# NIBAN1 (Niban apoptosis regulator 1) in Sus scrofa [K7GRN9]

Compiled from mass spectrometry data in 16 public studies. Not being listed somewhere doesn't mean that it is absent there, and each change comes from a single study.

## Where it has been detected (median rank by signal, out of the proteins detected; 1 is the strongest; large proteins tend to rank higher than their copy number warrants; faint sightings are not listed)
artery	rank 170 of 2100 (1 study)
airway leukocytes	rank 550 of 2400 (1 study)
lung lower lobe	rank 700 of 3200 (1 study)
lung upper lobe	rank 680 of 2900 (1 study)
endometrium	rank 1000 of 5100 (1 study)
blood plasma	rank 530 of 1000 (1 study)
heart left ventricle	rank 1100 of 3500 (1 study)
breast	rank 830 of 2200 (1 study)
lung	rank 1100 of 2800 (2 studies, 640 to 1500)
lung	rank 1300 of 4200 (2 studies, 870 to 1800)
heart	rank 770 of 1400 (1 study)
heart	rank 1300 of 2400 (1 study)
longissimus dorsi muscle	rank 1900 of 5100 (1 study)
pancreas	rank 2200 of 6500 (2 studies, 1900 to 2500)
skeletal muscle	rank 1800 of 3000 (1 study)

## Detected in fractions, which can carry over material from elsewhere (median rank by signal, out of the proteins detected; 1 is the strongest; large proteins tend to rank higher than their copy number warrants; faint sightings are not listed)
artery, decellularized extracellular matrix	rank 200 of 2400 (1 study)
gastric parietal cells, tubulovesicles	rank 330 of 2400 (1 study)
gastric parietal cells, stimulation-associated vesicles	rank 350 of 2400 (1 study)

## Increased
Duchenne muscular dystrophy model (DMD exon 52 deletion) vs wild type, in skeletal muscle (tibialis cranialis) of 3.5-month-old pigs: 2.4-fold (n=3)

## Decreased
6 months vs 0 months old, small-body Lijiang pigs, in longissimus dorsi muscle of small-body Lijiang pigs: 2-fold (n=3)